Aspartate carbamoyltransferase catalytic subunit (pyrB) in Proteus mirabilis

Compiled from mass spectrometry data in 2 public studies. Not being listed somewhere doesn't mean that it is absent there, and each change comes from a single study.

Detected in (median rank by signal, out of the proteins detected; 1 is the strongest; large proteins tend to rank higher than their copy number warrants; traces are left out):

* cultured cells [#59 of 1700 (1 study)]
* biofilm (Proteus mirabilis with Enterococcus faecalis) [#580 of 5000 (1 study)]
* biofilm (Proteus mirabilis with Escherichia coli with Enterococcus faecalis) [#780 of 5700 (1 study)]
* biofilm (Proteus mirabilis with Escherichia coli) [#870 of 5300 (1 study)]